# oxoglutarate dehydrogenase (succinyl-transferring) (Tc00.1047053510717.30) in Trypanosoma cruzi

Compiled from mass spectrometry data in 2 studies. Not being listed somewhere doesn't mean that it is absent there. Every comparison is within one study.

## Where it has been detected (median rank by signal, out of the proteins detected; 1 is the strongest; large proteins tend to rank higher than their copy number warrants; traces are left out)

* epimastigotes [no. 530 of 7500 (1 study)]
* trypomastigotes [no. 640 of 3400 (1 study)]
* amastigotes [no. 960 of 4700 (1 study)]
* cultured cells (Trypanosoma cruzi with Rattus norvegicus) [no. 1700 of 3100 (1 study)]
* cultured cells [no. 2000 of 3200 (1 study)]

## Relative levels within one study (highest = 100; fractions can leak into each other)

* epimastigotes 100, trypomastigotes 78, amastigotes 44

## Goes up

* Trypanosoma cruzi Sylvio X10 metacyclic trypomastigotes purified from culture vs Trypanosoma cruzi Sylvio X10 epimastigotes from axenic culture; metacyclic trypomastigotes vs epimastigotes: 1.8x (n=4)

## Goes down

* Trypanosoma cruzi CL Brener parasites; amastigote vs epimastigote stage: 2.3x (n=8)